Glutamate--cysteine ligase regulatory subunit (Gclm), Mus musculus (entries 1 to 209 of 419)

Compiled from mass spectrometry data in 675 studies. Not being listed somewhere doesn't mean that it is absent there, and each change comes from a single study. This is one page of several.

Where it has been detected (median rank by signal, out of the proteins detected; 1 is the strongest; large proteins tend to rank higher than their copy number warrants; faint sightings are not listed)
• Hoxb8-derived neutrophils — #170 of 3900 (1 study)
• cultured microglia — #340 of 7000 (1 study)
• preosteoclasts — #330 of 5600 (1 study)
• muscle stem cells — #410 of 6900 (1 study)
• bone marrow-derived macrophages (Mus musculus with Mycobacterium avium) — #250 of 2100 (1 study)
• podocytes — #520 of 7400 (1 study)
• reticulocytes — #280 of 2000 (1 study)
• reprogrammed hepatocytes — #400 of 3800 (1 study)
• monocytic MDSCs — #320 of 1900 (1 study)
• intestinal epithelial cells — #650 of 7300 (1 study)
• CLU177 cells — #520 of 4100 (1 study)
• Pfa1 cells — #520 of 4100 (1 study)
• renal proximal tubule cells — #370 of 2000 (1 study)
• preCFU-E bone marrow progenitors — #570 of 4400 (1 study)
• AML12 cells — #560 of 4100 (3 studies, 540 to 1200)
• peripheral nerve — #480 of 2900 (1 study)
• Hepa 1-6 cells — #700 of 6100 (2 studies, 540 to 870)
• cancer-associated fibroblasts — #680 of 5500 (1 study)
• MIN6 cells — #840 of 8300 (1 study)
• kidney tubules — #720 of 6100 (2 studies, 700 to 730)
• Ba/F3 cells — #650 of 4900 (3 studies, 500 to 820)
• J774A.1 cells — #520 of 3200 (2 studies, 170 to 880)
• immortalized macrophages — #560 of 3400 (2 studies, 480 to 630)
• J774A.1 cells (Mus musculus with Mycobacterium smegmatis) — #200 of 430 (1 study)
• liver sinusoidal endothelial cells — #810 of 6500 (1 study)
• spleen — #830 of 6600 (11 studies, middle half 660 to 1700)
• midbrain — #730 of 5100 (1 study)
• Pfa1 embryonic fibroblasts — #470 of 1900 (1 study)
• tenocytes — #870 of 6200 (1 study)
• bone marrow-derived macrophages — #670 of 3600 (13 studies, middle half 480 to 1100)
• liver — #760 of 4500 (96 studies, middle half 600 to 960)
• GT1-7 cells — #700 of 3700 (1 study)
• iKras PDAC cells — #850 of 5100 (1 study)
• kidney — #840 of 4800 (28 studies, middle half 700 to 1000)
• BV-2 cells — #930 of 6000 (5 studies, 420 to 2000)
• MH22a cells — #960 of 6300 (1 study)
• E0771 cells — #940 of 6000 (1 study)
• Hoxb8 progenitor cells — #840 of 4800 (1 study)
• Neuro-2a cells — #890 of 5200 (4 studies, 820 to 2600)
• RIL-175 cells — #540 of 1900 (1 study)
• preMegE bone marrow progenitors — #810 of 4200 (1 study)
• forebrain — #1100 of 7600 (1 study)
• astrocytes — #1100 of 6800 (2 studies, 980 to 1100)
• pancreatic cancer cells — #1100 of 7100 (1 study)
• femur — #1000 of 6200 (1 study)
• hematopoietic progenitor cells — #1100 of 6600 (1 study)
• bone marrow — #880 of 4400 (4 studies, 580 to 1300)
• bEnd.3 cells — #980 of 5300 (2 studies, 900 to 1100)
• primary hepatocytes — #960 of 4900 (2 studies, 880 to 1000)
• intestine — #1100 of 6000 (4 studies, 940 to 1300)
• leukemia stem cells — #1100 of 6100 (2 studies, 570 to 1600)
• skin — #1000 of 5100 (2 studies, 260 to 1700)
• bone marrow-derived dendritic cells — #790 of 3200 (1 study)
• germinal vesicle oocytes — #870 of 3800 (2 studies, 850 to 880)
• B16 cells — #1100 of 5600 (1 study)
• pelvis — #1100 of 6100 (1 study)
• sciatic nerve — #1100 of 5500 (6 studies, 850 to 1400)
• mini-oocytes — #1100 of 6000 (1 study)
• cecum — #960 of 4200 (1 study)
• MPC3 cells — #740 of 2500 (1 study)
• C2C12 cells — #1200 of 6100 (2 studies)
• BMA3.1A7 cells — #1200 of 5500 (1 study)
• LM3 cells — #1200 of 5800 (1 study)
• round spermatids — #1200 of 6100 (2 studies, 900 to 1600)
• lens fiber cells — #760 of 2300 (1 study)
• MII oocytes — #1100 of 5200 (3 studies, 890 to 1200)
• cortical astrocytes — #1300 of 6500 (1 study)
• IMG microglial cells — #1400 of 7700 (2 studies, 1300 to 1500)
• B16-F10 cells — #1400 of 7400 (1 study)
• CT26 cells — #760 of 2100 (1 study)
• dorsal root ganglion — #1500 of 7900 (3 studies, 1100 to 1600)
• macrophages — #1200 of 5500 (2 studies, 520 to 1900)
• cortical cultures — #1100 of 4200 (1 study)
• small cell lung cancer cells — #1300 of 5700 (1 study)
• lens — #950 of 3100 (2 studies, 930 to 960)
• oocytes — #780 of 2000 (7 studies, 680 to 1400)
• NIH-3T3 cells — #1200 of 4600 (8 studies, middle half 1000 to 1300)
• RAW264.7 cells — #1200 of 5100 (4 studies, 790 to 1900)
• morula — #1000 of 3300 (3 studies, 610 to 1200)
• blood plasma — #550 of 960 (5 studies, 400 to 910)
• pluripotent stem cells — #1500 of 7000 (1 study)
• cortico-hippocampal neurons — #1100 of 3800 (1 study)
• kidney cortex — #730 of 1700 (1 study)
• thymus — #1400 of 5700 (2 studies, 660 to 2100)
• full-grown oocytes — #1000 of 3200 (2 studies, 950 to 1100)
• MEF cells — #1300 of 5100 (1 study)
• hepatoma cells — #1700 of 8600 (1 study)
• late 2-cell embryo — #1300 of 5200 (2 studies, 1200 to 1500)
• lung adenocarcinoma cells — #1400 of 5500 (1 study)
• primary myoblasts — #1300 of 5000 (2 studies, 930 to 1700)
• forearm bone — #1500 of 6400 (1 study)
• intestinal organoids — #1300 of 4600 (3 studies, 1200 to 1800)
• Hoxb8-derived macrophages — #1400 of 5100 (2 studies, 1000 to 1700)
• hippocampal neurons — #1600 of 7300 (2 studies, 1000 to 2200)
• prostate — #1100 of 3100 (2 studies, 990 to 1100)
• pericytes — #1400 of 5000 (1 study)
• spermatocytes — #1600 of 7000 (1 study)
• NSC-34 cells — #1500 of 6300 (1 study)
• late 1-cell embryo — #1400 of 5200 (2 studies, 1200 to 1600)
• epididymal white adipose tissue — #1400 of 5500 (4 studies, 1200 to 1800)
• frontal cortex — #1400 of 5400 (2 studies, 810 to 2100)
• calvaria — #1300 of 4600 (1 study)
• RAW264.7 cells (Mus musculus with Streptococcus suis) — #1100 of 2800 (1 study)
• hepatocytes — #1400 of 5300 (4 studies, 510 to 3100)
• lung fibroblasts — #1700 of 7100 (1 study)
• gastruloids — #1400 of 5000 (1 study)
• 8-cell embryo — #990 of 2400 (3 studies, 870 to 1100)
• embryonic stem cells — #1400 of 5000 (24 studies, middle half 1200 to 1800)
• neuroblastoma tumor — #1900 of 8200 (2 studies)
• 2-cell embryo — #890 of 1800 (2 studies, 860 to 930)
• LLC cells — #1500 of 5500 (1 study)
• gonadal white adipocytes — #1900 of 7600 (1 study)
• visceral adipose tissue — #1700 of 6300 (2 studies, 890 to 2500)
• 4-cell embryo — #970 of 2000 (3 studies, 910 to 1000)
• CGR8 cells — #1700 of 6000 (1 study)
• lung tumor-derived cells — #920 of 1800 (1 study)
• inhibitory forebrain neurons — #1300 of 3800 (1 study)
• aorta — #1400 of 4400 (3 studies, 560 to 2800)
• glomerulus — #1400 of 4200 (5 studies, 1100 to 1600)
• embryonic fibroblasts — #1600 of 5000 (25 studies, middle half 1100 to 1900)
• gonadal adipose tissue — #1800 of 6400 (1 study)
• proximal colon — #1700 of 5900 (1 study)
• oocytes and preimplantation embryos — #1100 of 2600 (1 study)
• MutuDC cells — #1800 of 6400 (1 study)
• paw skin — #1900 of 6900 (2 studies, 1700 to 2000)
• brainstem — #1600 of 5000 (2 studies)
• glomeruli — #2200 of 9700 (1 study)
• nucleus accumbens — #1600 of 5400 (1 study)
• cortex — #1700 of 5400 (2 studies, 1200 to 2100)
• neural stem cells — #1400 of 4000 (3 studies, 1100 to 2200)
• lung — #1700 of 5400 (20 studies, middle half 1300 to 2500)
• pancreas — #2000 of 7400 (2 studies, 1700 to 2200)
• pancreatic islets — #1800 of 5900 (5 studies, 980 to 2600)
• 1-cell embryo — #1000 of 2000 (2 studies, 990 to 1100)
• lung neutrophils — #1500 of 4000 (2 studies, 1200 to 1800)
• bone marrow neutrophils — #1500 of 4100 (2 studies, 1400 to 1700)
• TtT/GF cells — #1000 of 2000 (1 study)
• cerebellum — #1600 of 4800 (10 studies, middle half 1500 to 1800)
• calvarial osteoblasts — #1600 of 4800 (1 study)
• cortical cultures (Mus musculus with Human alphaherpesvirus 1) — #1500 of 4100 (1 study)
• tendon — #1400 of 3600 (1 study)
• adipose tissue — #1900 of 6500 (1 study)
• kidney (Mus musculus with Mouse kidney parvovirus) — #1100 of 2100 (1 study)
• distal colon — #1900 of 6000 (1 study)
• subcutaneous adipose tissue — #1900 of 6200 (2 studies, 1000 to 2800)
• neocortex — #1700 of 5100 (1 study)
• spinal cord macrophages — #2200 of 8400 (1 study)
• muscle — #1500 of 3500 (2 studies, 1100 to 1800)
• blood progenitor cells — #2300 of 8300 (1 study)
• colonic mucus — #970 of 1500 (1 study)
• blastocyst — #1700 of 4400 (3 studies, 1400 to 1800)
• ventral tegmental area — #1400 of 3200 (1 study)
• metaphase II oocytes — #1000 of 1600 (1 study)
• rectus femoris muscle — #1300 of 2700 (1 study)
• blood myeloid cells — #1900 of 6000 (1 study)
• osteoclasts — #1500 of 3400 (1 study)
• splenic red pulp macrophages — #2000 of 6400 (1 study)
• olfactory bulb — #1800 of 5200 (2 studies, 1600 to 2100)
• intestinal crypts — #1600 of 3800 (2 studies, 1000 to 2100)
• LSK hematopoietic stem and progenitor cells — #1000 of 1500 (1 study)
• thoracic aorta — #2300 of 7900 (1 study)
• muscle-tendon junction — #1500 of 3400 (1 study)
• gastric epithelial cells — #1700 of 4400 (1 study)
• embryo — #1900 of 5400 (2 studies, 720 to 3100)
• sperm — #1800 of 4600 (2 studies, 1700 to 1800)
• spinal cord — #1500 of 3300 (5 studies, 770 to 1900)
• C2C12 myoblasts — #1100 of 1700 (1 study)
• blood basophils — #1600 of 3700 (1 study)
• subcutaneous white adipose tissue — #2100 of 6100 (3 studies, 1800 to 2300)
• stomach — #2300 of 7700 (3 studies, 1100 to 2500)
• pancreatic cancer organoids — #1900 of 5100 (1 study)
• hypothalamus — #2100 of 6200 (6 studies, 660 to 2600)
• colon (Mus musculus with Citrobacter rodentium) — #1800 of 4700 (1 study)
• pancreatic epithelial cells — #2000 of 5400 (1 study)
• lung tumor — #1900 of 5000 (2 studies, 1800 to 2000)
• colon — #1700 of 3900 (9 studies, middle half 1500 to 2000)
• cardiac endothelial cells — #1300 of 2100 (1 study)
• ileum — #2100 of 6100 (1 study)
• cortical neurons — #2000 of 5500 (7 studies, 640 to 3300)
• heart — #1800 of 4200 (25 studies, middle half 1700 to 2100)
• CD8+ T cells — #2300 of 6800 (10 studies, middle half 1600 to 2900)
• embryonic cerebral cortex — #2200 of 6200 (2 studies, 1600 to 2700)
• spermatogonia — #2100 of 5900 (2 studies, 1900 to 2300)
• spinal cord neural stem cells — #2100 of 5400 (1 study)
• urine — #1300 of 2000 (1 study)
• jejunum — #2100 of 5400 (3 studies, 820 to 2500)
• brain — #2100 of 5500 (38 studies, middle half 1600 to 2700)
• large intestine — #2400 of 7300 (1 study)
• heart left ventricle — #2000 of 5000 (3 studies, 1500 to 2400)
• N9 microglia — #2300 of 6300 (1 study)
• kidney medullary cells — #1900 of 4200 (1 study)
• activated T cells — #1400 of 2300 (1 study)
• immortalized bone marrow-derived macrophages — #1900 of 4400 (5 studies, 370 to 2900)
• synovial fluid — #1300 of 2000 (1 study)
• testis — #2200 of 5500 (8 studies, middle half 1700 to 2700)
• activated B cells — #2600 of 7800 (2 studies, 1300 to 4000)
• cerebral cortex — #2400 of 6300 (11 studies, middle half 2100 to 2500)
• colon epithelial cells — #2100 of 4700 (5 studies, 1100 to 2400)
• right atrium — #2200 of 5500 (2 studies, 1200 to 3200)
• diaphragm — #2400 of 6100 (1 study)
• T cells — #2400 of 6100 (3 studies, 2100 to 3900)
• hippocampus — #2100 of 5000 (28 studies, middle half 1900 to 2400)
• retina — #2200 of 5400 (6 studies, 1800 to 4500)
• striatum — #2300 of 5700 (7 studies, 880 to 3500)
• pre-B cells — #1700 of 3100 (1 study)
• microglia — #2400 of 6000 (9 studies, middle half 1400 to 2500)
• lineage-negative bone marrow cells — #1900 of 4000 (1 study)
• brown adipose tissue — #2100 of 4700 (7 studies, 1100 to 2700)
• soleus muscle — #2100 of 4800 (5 studies, 1600 to 3200)